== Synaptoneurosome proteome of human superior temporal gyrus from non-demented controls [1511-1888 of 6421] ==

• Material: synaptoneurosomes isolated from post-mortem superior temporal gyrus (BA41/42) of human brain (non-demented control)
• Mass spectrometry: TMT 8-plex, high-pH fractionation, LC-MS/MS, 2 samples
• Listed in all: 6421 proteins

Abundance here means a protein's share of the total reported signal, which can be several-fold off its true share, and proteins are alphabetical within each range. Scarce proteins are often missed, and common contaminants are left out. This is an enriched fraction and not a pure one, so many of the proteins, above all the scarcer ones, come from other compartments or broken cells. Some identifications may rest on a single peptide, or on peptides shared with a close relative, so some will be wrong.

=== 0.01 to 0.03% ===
gene	protein	annotated in
ABCD3	ATP-binding cassette sub-family D member 3	peroxisome
ABHD16A	Phosphatidylserine lipase ABHD16A	membrane
ABI1	Abl interactor 1	cytoplasm and nucleus
ACAP2	Arf-GAP with coiled-coil, ANK repeat and PH domain-containing protein 2	cell membrane and endosome membrane
ACBD7	Acyl-CoA-binding domain-containing protein 7	
ACSF3	Malonate--CoA ligase ACSF3, mitochondrial	mitochondrion
ACSS2	Acetyl-coenzyme A synthetase, cytoplasmic	cytoplasm and cytosol
ACTR1B	Beta-centractin	cytoplasm and cytoskeleton
ADAM10	Disintegrin and metalloproteinase domain-containing protein 10	cell membrane and Golgi
ADAP1	Arf-GAP with dual PH domain-containing protein 1	nucleus and cytoplasm
ADCY9	Adenylate cyclase type 9	cell membrane
AGPS	Alkyldihydroxyacetonephosphate synthase, peroxisomal	peroxisome
AIP	AH receptor-interacting protein	cytoplasm
ALDH18A1	Delta-1-pyrroline-5-carboxylate synthase	mitochondrion
AMER2	APC membrane recruitment protein 2	cell membrane
ANK1	Ankyrin-1	cytoplasm and cytoskeleton
ANXA2	Annexin A2	secreted and extracellular space
AP1M1	AP-1 complex subunit mu-1	
APBB1	Amyloid beta precursor protein binding family B member 1	cell membrane and cytoplasm
APEX1	DNA repair nuclease/redox regulator APEX1	nucleus and nucleolus
APOO	MICOS complex subunit MIC26	mitochondrion and secreted
APOOL	MICOS complex subunit MIC27	mitochondrion
ARF4	ADP-ribosylation factor 4	Golgi and membrane
ARFGEF1	Brefeldin A-inhibited guanine nucleotide-exchange protein 1	cytoplasm and perinuclear region
ARHGAP23	Rho GTPase-activating protein 23	
ARHGEF11	Rho guanine nucleotide exchange factor 11	cytoplasm and membrane
ARL3	ADP-ribosylation factor-like protein 3	Golgi and cytoplasm
ARL6IP1	ADP-ribosylation factor-like protein 6-interacting protein 1	endomembrane system and endoplasmic reticulum
ARL6IP5	PRA1 family protein 3	endoplasmic reticulum and cell membrane
ARMC10	Armadillo repeat-containing protein 10	endoplasmic reticulum and mitochondrion
ARRB1	Beta-arrestin-1	cytoplasm and nucleus
ASPA	Aspartoacylase	cytoplasm and nucleus
ASS1	Argininosuccinate synthase	cytoplasm and cytosol
ASTN1	Astrotactin-1	cell membrane and perikaryon
ATG2B	Autophagy-related protein 2 homolog B	preautophagosomal structure membrane and lipid droplet
ATG7	Ubiquitin-like modifier-activating enzyme ATG7	cytoplasm and preautophagosomal structure
ATP13A1	Endoplasmic reticulum transmembrane helix translocase	endoplasmic reticulum
ATP2C1	Calcium-transporting ATPase type 2C member 1	Golgi
ATP6V1G1	V-type proton ATPase subunit G 1	apical cell membrane
ATP8	ATP synthase protein 8	
ATP8A2	Phospholipid-transporting ATPase IB	membrane and Golgi
ATXN2L	Ataxin-2-like protein	membrane and cytoplasm
AVL9	Late secretory pathway protein AVL9 homolog	recycling endosome and membrane
BAG2	BAG family molecular chaperone regulator 2	
BAG5	BAG family molecular chaperone regulator 5	
BAG6	Large proline-rich protein BAG6	cytoplasm and cytosol
BCAS3	BCAS3 microtubule associated cell migration factor	nucleus and cytoplasm
BCR	Breakpoint cluster region protein	postsynaptic density and cell projection
BCS1L	Mitochondrial chaperone BCS1	mitochondrion
BDH2	Dehydrogenase/reductase SDR family member 6	cytoplasm
BLTP3B	Bridge-like lipid transfer protein family member 3B	cytoplasm and cytosol
BROX	BRO1 domain-containing protein BROX	nucleus
BRSK1	Serine/threonine-protein kinase BRSK1	cytoplasm and nucleus
BTN3A3	Butyrophilin subfamily 3 member A3	cell membrane
C1orf198	Uncharacterized protein C1orf198	cytoplasm
CAB39L	Calcium-binding protein 39-like	
CACNA1A	Voltage-dependent P/Q-type calcium channel subunit alpha	
CACNA1C	Voltage-dependent L-type calcium channel subunit alpha-1C	cell membrane and sarcolemma
CACNA2D3	Voltage-dependent calcium channel subunit alpha-2/delta-3	membrane
CACNG2	Voltage-dependent calcium channel gamma-2 subunit	membrane and synapse
CADM4	Cell adhesion molecule 4	membrane
CAMK1	Calcium/calmodulin-dependent protein kinase type 1	cytoplasm and nucleus
CAMSAP1	Calmodulin-regulated spectrin-associated protein 1	cytoplasm and cytoskeleton
CAMSAP2	Calmodulin-regulated spectrin-associated protein 2	cytoplasm and cytoskeleton
CAND2	Cullin-associated NEDD8-dissociated protein 2	nucleus
CARM1	Histone-arginine methyltransferase CARM1	nucleus and cytoplasm
CARMIL1	F-actin-uncapping protein LRRC16A	cytoplasm and cytoskeleton
CAT	Catalase	peroxisome
CBR3	Carbonyl reductase [NADPH] 3	cytoplasm
CC2D1B	Coiled-coil and C2 domain-containing protein 1B	nucleus
CD200	OX-2 membrane glycoprotein	cell membrane
CD38	ADP-ribosyl cyclase/cyclic ADP-ribose hydrolase 1	cell surface and membrane
CD55	Complement decay-accelerating factor	cell membrane and secreted
CHID1	Chitinase domain-containing protein 1	secreted and lysosome
CHM	Rab proteins geranylgeranyltransferase component A 1	cytoplasm and cytosol
CHMP2A	Charged multivesicular body protein 2a	late endosome membrane and nucleus
CIAPIN1	Anamorsin	cytoplasm and nucleus
CNTNAP5	Contactin-associated protein-like 5	membrane
COTL1	Coactosin-like protein	cytoplasm and cytoskeleton
COX7A2	Cytochrome c oxidase subunit 7A2, mitochondrial	mitochondrion
COX7C	Cytochrome c oxidase subunit 7C, mitochondrial	mitochondrion
CPNE7	Copine-7	cytoplasm and nucleus
CPPED1	Serine/threonine-protein phosphatase CPPED1	cytoplasm
CPT1A	Carnitine O-palmitoyltransferase 1, liver isoform	mitochondrion
CRABP1	Cellular retinoic acid-binding protein 1	cytoplasm
CRIP2	Cysteine-rich protein 2	
CRTAC1	Cartilage acidic protein 1	secreted and extracellular space
CSNK2A1	Casein kinase II subunit alpha	nucleus
CYB5R1	NADH-cytochrome b5 reductase 1	membrane
CYB5R2	NADH-cytochrome b5 reductase 2	
DAB2IP	Disabled homolog 2-interacting protein	cytoplasm and cell membrane
DCTN5	Dynactin subunit 5	cytoplasm and cytoskeleton
DCUN1D1	DCN1-like protein 1	nucleus and cytoplasm
DDAH2	Putative hydrolase DDAH2	cytoplasm and mitochondrion
DDX19A	ATP-dependent RNA helicase DDX19A	cytoplasm and nucleus
DDX5	Probable ATP-dependent RNA helicase DDX5	nucleus and nucleolus
DGKQ	Diacylglycerol kinase theta	cytoplasm and cytosol
DLGAP2	Disks large-associated protein 2	cell membrane and postsynaptic density
DNAJA3	DnaJ homolog subfamily A member 3, mitochondrial	mitochondrion and cytoplasm
DNAJB1	DnaJ homolog subfamily B member 1	cytoplasm and nucleus
DNAJC19	Mitochondrial import inner membrane translocase subunit TIM14	mitochondrion
DTNA	Dystrobrevin alpha	cytoplasm and synapse
DUT	Deoxyuridine 5'-triphosphate nucleotidohydrolase, mitochondrial	nucleus and mitochondrion
DYNC1I2	Cytoplasmic dynein 1 intermediate chain 2	cytoplasm and cytoskeleton
DYNLL1	Dynein light chain 1, cytoplasmic	cytoplasm and cytoskeleton
EGFR	Epidermal growth factor receptor	cell membrane and endoplasmic reticulum
EIF2A	Eukaryotic translation initiation factor 2A	
EIF2AK2	Interferon-induced, double-stranded RNA-activated protein kinase	cytoplasm and nucleus
EIF3B	Eukaryotic translation initiation factor 3 subunit B	cytoplasm and stress granule
EIF3C	Eukaryotic translation initiation factor 3 subunit C	cytoplasm
EIF3E	Eukaryotic translation initiation factor 3 subunit E	cytoplasm and nucleus
EIF4A1	Eukaryotic initiation factor 4A-I	cytoplasm and perinuclear region
EIF5	Eukaryotic translation initiation factor 5	cytoplasm
ELMO1	Engulfment and cell motility protein 1	cytoplasm and cell membrane
EML2	Echinoderm microtubule-associated protein-like 2	cytoplasm and cytoskeleton
ENOPH1	Enolase-phosphatase E1	cytoplasm and nucleus
EPHX1	Epoxide hydrolase 1	microsome membrane and endoplasmic reticulum
ERMP1	Endoplasmic reticulum metallopeptidase 1	endoplasmic reticulum
ESD	S-formylglutathione hydrolase	cytoplasm and cytoplasmic vesicle
EXOC3	Exocyst complex component 3	cytoplasm and perinuclear region
FAAH	Fatty-acid amide hydrolase 1	endomembrane system and cytoplasm
FAF1	FAS-associated factor 1	nucleus
FAM114A2	Protein FAM114A2	
FAM171B	Protein FAM171B	cytoplasmic granule and membrane
FDPS	Farnesyl pyrophosphate synthase	cytoplasm
FERMT2	Fermitin family homolog 2	cytoplasm and cell cortex
FGA	Fibrinogen alpha chain	secreted
FGB	Fibrinogen beta chain	secreted
FIS1	Mitochondrial fission 1 protein	mitochondrion and peroxisome
FKBP8	Peptidyl-prolyl cis-trans isomerase FKBP8	mitochondrion
FLNB	Filamin-B	cytoplasm and cell cortex
FOLH1	Glutamate carboxypeptidase 2	cell membrane and cytoplasm
FSD1	Fibronectin type III and SPRY domain-containing protein 1	cytoplasm and cytoskeleton
FSD1L	FSD1-like protein	
FTH1	Ferritin heavy chain	cytoplasm and lysosome
FXR1	RNA-binding protein FXR1	cytoplasm and cytoplasmic ribonucleoprotein granule
GATM	Glycine amidinotransferase, mitochondrial	mitochondrion and cytoplasm
GCN1	Stalled ribosome sensor GCN1	cytoplasm
GET3	ATPase GET3	cytoplasm and endoplasmic reticulum
GGA3	ADP-ribosylation factor-binding protein GGA3	Golgi and endosome membrane
GIT2	ARF GTPase-activating protein GIT2	
GLG1	Golgi apparatus protein 1	Golgi and cytoplasm
GLIPR2	Golgi-associated plant pathogenesis-related protein 1	Golgi
GNA11	Guanine nucleotide-binding protein subunit alpha-11	cell membrane and cytoplasm
GNA13	Guanine nucleotide-binding protein subunit alpha-13	cell membrane and melanosome
GNAI1	Guanine nucleotide-binding protein G(i) subunit alpha-1	nucleus and cytoplasm
GNG5	Guanine nucleotide-binding protein G(I)/G(S)/G(O) subunit gamma-5	cell membrane
GOPC	Golgi-associated PDZ and coiled-coil motif-containing protein	cytoplasm and Golgi
GPD1	Glycerol-3-phosphate dehydrogenase [NAD(+)], cytoplasmic	cytoplasm
GRID1	Glutamate receptor ionotropic, delta-1	postsynaptic cell membrane
GRPEL1	GrpE protein homolog 1, mitochondrial	mitochondrion
GSTK1	Glutathione S-transferase kappa 1	peroxisome
GUK1	Guanylate kinase	photoreceptor inner segment and cytoplasm
GYS1	Glycogen [starch] synthase, muscle	
H1-4	Histone H1.4	nucleus and chromosome
HACD3	Very-long-chain (3R)-3-hydroxyacyl-CoA dehydratase 3	endoplasmic reticulum
HAPLN4	Hyaluronan and proteoglycan link protein 4	secreted and extracellular space
HBS1L	HBS1-like protein	cytoplasm
HINT3	Adenosine 5'-monophosphoramidase HINT3	cytoplasm and nucleus
HIP1	Huntingtin-interacting protein 1	cytoplasm and nucleus
HMGB1	High mobility group protein B1	nucleus and chromosome
HMGN2	Non-histone chromosomal protein HMG-17	nucleus and cytoplasm
HNRNPA1	Heterogeneous nuclear ribonucleoprotein A1	nucleus and cytoplasm
HNRNPL	Heterogeneous nuclear ribonucleoprotein L	nucleus and nucleoplasm
HNRNPR	Heterogeneous nuclear ribonucleoprotein R	nucleus and microsome
HP1BP3	Heterochromatin protein 1-binding protein 3	nucleus and chromosome
HPCA	Neuron-specific calcium-binding protein hippocalcin	cytoplasm and cytosol
HSBP1	Heat shock factor-binding protein 1	nucleus
I1SRC5	UBE2L3/KRAS fusion protein	
IGBP1/IGBP1C	Immunoglobulin-binding protein 1	cytoplasm
IGSF21	Immunoglobulin superfamily member 21	postsynaptic cell membrane
IMPA1	Inositol monophosphatase 1	cytoplasm
IPO7	Importin-7	cytoplasm and nucleus
IQGAP1	Ras GTPase-activating-like protein IQGAP1	cell membrane and nucleus
IRGQ	Immunity-related GTPase family Q protein	lysosome and cytoplasmic vesicle
KATNB1	Katanin p80 WD40 repeat-containing subunit B1	cytoplasm and cytoskeleton
KCNA2	Potassium voltage-gated channel subfamily A member 2	cell membrane and membrane
KCNMA1	Calcium-activated potassium channel subunit alpha-1	
KGD4	Alpha-ketoglutarate dehydrogenase component 4	mitochondrion
KIFBP	KIF-binding protein	cytoplasm and cytoskeleton
KNDC1	Kinase non-catalytic C-lobe domain-containing protein 1	cell projection and dendrite
L2HGDH	L-2-hydroxyglutarate dehydrogenase, mitochondrial	mitochondrion
LCMT1	Leucine carboxyl methyltransferase 1	
LHPP	Phospholysine phosphohistidine inorganic pyrophosphate phosphatase	cytoplasm and nucleus
LINGO1	Leucine-rich repeat and immunoglobulin-like domain-containing nogo receptor-interacting protein 1	cell membrane
LIPE	Hormone-sensitive lipase	cell membrane and membrane
LMBRD2	G-protein coupled receptor-associated protein LMBRD2	cell membrane
LMNA	Prelamin-A/C	nucleus and nucleoplasm
LMTK3	Serine/threonine-protein kinase LMTK3	membrane and cell projection
LNPK	Endoplasmic reticulum junction formation protein lunapark	endoplasmic reticulum
LRRC59	Leucine-rich repeat-containing protein 59	microsome membrane and endoplasmic reticulum
MAGED2	Melanoma-associated antigen D2	
MAGI1	Membrane-associated guanylate kinase, WW and PDZ domain-containing protein 1	cell junction and tight junction
MAIP1	m-AAA protease-interacting protein 1, mitochondrial	mitochondrion
MANF	Mesencephalic astrocyte-derived neurotrophic factor	secreted and endoplasmic reticulum
MAP1LC3A	Microtubule-associated protein 1 light chain 3 alpha	cytoplasmic vesicle and autophagosome membrane
MAPRE1	Microtubule-associated protein RP/EB family member 1	cytoplasm and cytoskeleton
MARK3	MAP/microtubule affinity-regulating kinase 3	cell membrane and cell projection
MCF2L	Guanine nucleotide exchange factor DBS	cytoplasm and cell membrane
MFF	Mitochondrial fission factor	mitochondrion and peroxisome
MGLL	Monoglyceride lipase	cytoplasm and cytosol
MGST3	Glutathione S-transferase 3, mitochondrial	mitochondrion
MICU3	Calcium uptake protein 3, mitochondrial	mitochondrion
MLC1	Membrane protein MLC1	membrane and cell membrane
MRPS9	Small ribosomal subunit protein uS9m	mitochondrion
MTARC2	Mitochondrial amidoxime reducing component 2	mitochondrion and peroxisome
MTHFD1L	Monofunctional C1-tetrahydrofolate synthase, mitochondrial	mitochondrion
MTMR12	Myotubularin-related protein 12	cytoplasm and sarcoplasmic reticulum
MTX1	Metaxin-1	membrane and mitochondrion
MTX2	Metaxin-2	mitochondrion
MYLK	Myosin light chain kinase, smooth muscle	cytoplasm and cell projection
MYO1E	Unconventional myosin-Ie	cytoplasm and cytoskeleton
NAA15	N-alpha-acetyltransferase 15, NatA auxiliary subunit	cytoplasm and nucleus
NAGK	N-acetyl-D-glucosamine kinase	
NAP1L4	Nucleosome assembly protein 1-like 4	nucleus and cytoplasm
NAXD	ATP-dependent (S)-NAD(P)H-hydrate dehydratase	mitochondrion
NCOA7	Nuclear receptor coactivator 7	nucleus
NDEL1	Nuclear distribution protein nudE-like 1	cytoplasm and cytoskeleton
NDRG3	Protein NDRG3	
NDUFA7	NADH dehydrogenase [ubiquinone] 1 alpha subcomplex subunit 7	mitochondrion
NDUFB11	NADH dehydrogenase [ubiquinone] 1 beta subcomplex subunit 11, mitochondrial	mitochondrion
NDUFB3	NADH dehydrogenase [ubiquinone] 1 beta subcomplex subunit 3	mitochondrion
NECTIN1	Nectin-1	cell membrane and cell junction
NGEF	Ephexin-1	cytoplasm and membrane
NIF3L1	NIF3-like protein 1	cytoplasm and nucleus
NLGN2	Neuroligin-2	cell membrane and postsynaptic cell membrane
NPTX2	Neuronal pentraxin-2	secreted
NRN1	Neuritin	cell membrane and synapse
NT5DC3	5'-nucleotidase domain-containing protein 3	
NT5E	5'-nucleotidase	cell membrane
NUDCD3	NudC domain-containing protein 3	
OSBPL6	Oxysterol-binding protein-related protein 6	cytoplasm and cytosol
OXSR1	Serine/threonine-protein kinase OSR1	cytoplasm
PACSIN3	Protein kinase C and casein kinase substrate in neurons protein 3	cytoplasm and cell membrane
PAK2	Serine/threonine-protein kinase PAK 2	cytoplasm and nucleus
PALM2AKAP2	PALM2-AKAP2 fusion protein	apical cell membrane
PARP1	Poly [ADP-ribose] polymerase 1	chromosome and nucleus
PCK2	PCK2 protein	
PDAP1	28 kDa heat- and acid-stable phosphoprotein	
PEPD	Xaa-Pro dipeptidase	
PFDN5	Prefoldin subunit 5	nucleus and cytoplasm
PGAP1	GPI inositol-deacylase	endoplasmic reticulum
PGLS	6-phosphogluconolactonase	cytoplasm
PGM3	Phosphoacetylglucosamine mutase	
PGRMC1	Membrane-associated progesterone receptor component 1	microsome membrane and smooth endoplasmic reticulum membrane
PHKB	Phosphorylase b kinase regulatory subunit beta	cell membrane
PHPT1	14 kDa phosphohistidine phosphatase	cytoplasm
PICALM	Phosphatidylinositol-binding clathrin assembly protein	cell membrane and membrane
PLEKHA6	Pleckstrin homology domain-containing family A member 6	
PLIN3	Perilipin-3	lipid droplet and endosome membrane
PMM1	Phosphomannomutase 1	cytoplasm
PNPT1	Polyribonucleotide nucleotidyltransferase 1, mitochondrial	cytoplasm and mitochondrion
POR	NADPH--cytochrome P450 reductase	endoplasmic reticulum
PPFIA4	Liprin-alpha-4	cytoplasm and cell surface
PPP6R2	Serine/threonine-protein phosphatase 6 regulatory subunit 2	cytoplasm
PREX1	Phosphatidylinositol 3,4,5-trisphosphate-dependent Rac exchanger 1 protein	cytoplasm and cytosol
PRKAG1	5'-AMP-activated protein kinase subunit gamma-1	
PRKAR2A	cAMP-dependent protein kinase type II-alpha regulatory subunit	cytoplasm and cell membrane
PRMT5	Protein arginine N-methyltransferase 5	cytoplasm and nucleus
PRR36	Proline-rich protein 36	
PRUNE2	Prune homolog 2	
PSD	PH and SEC7 domain-containing protein 1	cell membrane and cell projection
PSMA3	Proteasome subunit alpha type-3	cytoplasm and nucleus
PSMC4	26S proteasome regulatory subunit 6B	cytoplasm and nucleus
PSMD8	26S proteasome non-ATPase regulatory subunit 8	
PTCD3	Small ribosomal subunit protein mS39	mitochondrion
PTGDS	Prostaglandin-H2 D-isomerase	rough endoplasmic reticulum and nucleus
PTGFRN	Prostaglandin F2 receptor negative regulator	endoplasmic reticulum and Golgi
PTK2	Focal adhesion kinase 1	cell junction and focal adhesion
PTP4A2	Protein tyrosine phosphatase type IVA 2	cell membrane and early endosome
PTPN9	Tyrosine-protein phosphatase non-receptor type 9	cytoplasm
PTPRA	Receptor-type tyrosine-protein phosphatase alpha	cell membrane and cell junction
PTPRN	Receptor-type tyrosine-protein phosphatase-like N	membrane and cytoplasmic vesicle
RAB11FIP5	Rab11 family-interacting protein 5	cytoplasm and recycling endosome membrane
RAB23	Ras-related protein Rab-23	cell membrane and cytoplasm
RAB24	Ras-related protein Rab-24	cytoplasm and cytosol
RAB3D	Ras-related protein Rab-3D	cell membrane
RAB6A	Ras-related protein Rab-6A	Golgi and cytoplasmic vesicle
RAB8A	Ras-related protein Rab-8A	cell membrane and Golgi
RALBP1	RalA-binding protein 1	cell membrane and cytoplasm
RASAL2	Ras GTPase-activating protein nGAP	
RBSN	Rabenosyn-5	cell membrane and early endosome membrane
RDH11	Retinol dehydrogenase 11	endoplasmic reticulum
RDH14	Retinol dehydrogenase 14	
REPS2	RalBP1-associated Eps domain-containing protein 2	cytoplasm
RIDA	2-iminobutanoate/2-iminopropanoate deaminase	cytoplasm and nucleus
RPL10A	Large ribosomal subunit protein uL1	cytoplasm
RPL12	Large ribosomal subunit protein uL11	cytoplasm
RPL13A	Large ribosomal subunit protein uL13	cytoplasm
RPL17	Large ribosomal subunit protein uL22	cytoplasm
RPL28	Large ribosomal subunit protein eL28	cytoplasm
RPLP0	Large ribosomal subunit protein uL10	nucleus and cytoplasm
RPS10-NUDT3	RPS10-NUDT3 readthrough	
RPS12	Small ribosomal subunit protein eS12	cytoplasm and nucleus
RPS18	Small ribosomal subunit protein uS13	cytoplasm
RPS5	Small ribosomal subunit protein uS7	cytoplasm and nucleus
RPS7	Small ribosomal subunit protein eS7	cytoplasm and cytoskeleton
RPS8	Small ribosomal subunit protein eS8	cytoplasm and membrane
RPSA	Small ribosomal subunit protein uS2	cell membrane and cytoplasm
RRAS2	Ras-related protein R-Ras2	cell membrane and Golgi
RSU1	Ras suppressor protein 1	
S100A1	Protein S100-A1	cytoplasm and sarcoplasmic reticulum
SAE1	SUMO-activating enzyme subunit 1	nucleus
SCFD1	Sec1 family domain-containing protein 1	cytoplasm and endoplasmic reticulum
SCN8A	Sodium channel protein type 8 subunit alpha	cell membrane and cell projection
SCRIB	Protein scribble homolog	cell membrane and cell junction
SCYL1	N-terminal kinase-like protein	cytoplasm and cytoskeleton
SEC22B	Vesicle-trafficking protein SEC22b	endoplasmic reticulum and Golgi
SEC23A	Protein transport protein Sec23A	cytoplasmic vesicle and copii-coated vesicle membrane
SFPQ	Splicing factor, proline- and glutamine-rich	nucleus and cytoplasm
SFXN5	Sideroflexin-5	mitochondrion
SGSM1	Small G protein signaling modulator 1	Golgi and cytoplasmic vesicle membrane
SH2D5	SH2 domain-containing protein 5	postsynaptic density
SH3PXD2A	SH3 and PX domain-containing protein 2A	cytoplasm and cell projection
SHISA7	Protein shisa-7	postsynaptic density membrane
SHMT2	Serine hydroxymethyltransferase, mitochondrial	mitochondrion and cytoplasm
SLC1A4	Neutral amino acid transporter A	membrane and melanosome
SLC25A23	Mitochondrial adenyl nucleotide antiporter SLC25A23	mitochondrion
SLC27A4	Long-chain fatty acid transport protein 4	endoplasmic reticulum
SLC2A13	Proton myo-inositol cotransporter	cell membrane
SLC30A9	Proton-coupled zinc antiporter SLC30A9, mitochondrial	mitochondrion and nucleus
SLC7A14	Solute carrier family 7 member 14	lysosome
SLC9A1	Sodium/hydrogen exchanger 1	cell membrane and basolateral cell membrane
SMAP1	Stromal membrane-associated protein 1	cell membrane
SMCR8	Guanine nucleotide exchange protein SMCR8	cytoplasm and nucleus
SNTA1	Alpha-1-syntrophin	cell membrane and sarcolemma
SNX2	Sorting nexin-2	early endosome membrane and cell projection
SNX9	Sorting nexin-9	cytoplasmic vesicle membrane and cell membrane
SORCS2	VPS10 domain-containing receptor SorCS2	cell membrane and cell projection
SORL1	Sortilin-related receptor	Golgi and endosome membrane
SRPRB	Signal recognition particle receptor subunit beta	endoplasmic reticulum
SSBP1	Single-stranded DNA-binding protein, mitochondrial	mitochondrion
STAM	Signal transducing adapter molecule 1	cytoplasm and early endosome membrane
STK38L	Serine/threonine-protein kinase 38-like	cytoplasm and cytoskeleton
STMN2	Stathmin-2	cytoplasm and perinuclear region
STOML2	Stomatin-like protein 2, mitochondrial	cell membrane and mitochondrion
STRN	Striatin	cytoplasm and membrane
SUMO3/SUMO4	Small ubiquitin-related modifier 3	cytoplasm and nucleus
SYNGR3	Synaptogyrin-3	cytoplasmic vesicle and secretory vesicle
TAB1	TGF-beta-activated kinase 1 and MAP3K7-binding protein 1	cytoplasm and cytosol
TBK1	Serine/threonine-protein kinase TBK1	cytoplasm
TCEAL5	Transcription elongation factor A protein-like 5	nucleus
TECR	Very-long-chain enoyl-CoA reductase	endoplasmic reticulum
TFRC	Transferrin receptor protein 1	cell membrane and melanosome
TIMM13	Mitochondrial import inner membrane translocase subunit Tim13	mitochondrion
TIMM8A	Mitochondrial import inner membrane translocase subunit Tim8 A	mitochondrion
TIMM9	Mitochondrial import inner membrane translocase subunit Tim9	mitochondrion
TKFC	Triokinase/FMN cyclase	
TMEM163	Transmembrane protein 163	cytoplasmic vesicle and secretory vesicle
TMX3	Protein disulfide-isomerase TMX3	endoplasmic reticulum
TNPO3	Transportin-3	nucleus and cytoplasm
TOM1L2	TOM1-like protein 2	
TOMM20	Mitochondrial import receptor subunit TOM20 homolog	mitochondrion
TPBG	Trophoblast glycoprotein	cell membrane
TPD52L2	Tumor protein D54	
TPRG1L	Tumor protein p63-regulated gene 1-like protein	cytoplasmic vesicle and secretory vesicle
TRIM32	E3 ubiquitin-protein ligase TRIM32	cytoplasm and mitochondrion
TRMT10C	tRNA methyltransferase 10 homolog C	mitochondrion
TWF2	Twinfilin-2	cytoplasm and cytoskeleton
UBA3	NEDD8-activating enzyme E1 catalytic subunit	
UBE2K	Ubiquitin-conjugating enzyme E2 K	cytoplasm
UBE3A	Ubiquitin-protein ligase E3A	cytoplasm and nucleus
UBE3C	Ubiquitin-protein ligase E3C	
UBE4A	Ubiquitin conjugation factor E4 A	cytoplasm
USP11	Ubiquitin carboxyl-terminal hydrolase 11	nucleus and cytoplasm
USP15	Ubiquitin carboxyl-terminal hydrolase 15	cytoplasm and nucleus
USP47	Ubiquitin carboxyl-terminal hydrolase 47	cytoplasm
VPS11	Vacuolar protein sorting-associated protein 11 homolog	endosome and late endosome membrane
VPS26A	Vacuolar protein sorting-associated protein 26A	cytoplasm and endosome membrane
VPS33A	Vacuolar protein sorting-associated protein 33A	cytoplasmic vesicle and late endosome membrane
WASL	Actin nucleation-promoting factor WASL	cytoplasm and cytoskeleton
WDFY1	WD repeat and FYVE domain-containing protein 1	early endosome
WDR13	WD repeat-containing protein 13	nucleus
WDR17	WD repeat-containing protein 17	
WFS1	Wolframin	endoplasmic reticulum and cytoplasmic vesicle
XRCC5	X-ray repair cross-complementing protein 5	nucleus and nucleolus
ZC2HC1A	Zinc finger C2HC domain-containing protein 1A	
ZFYVE1	Zinc finger FYVE domain-containing protein 1	Golgi and endoplasmic reticulum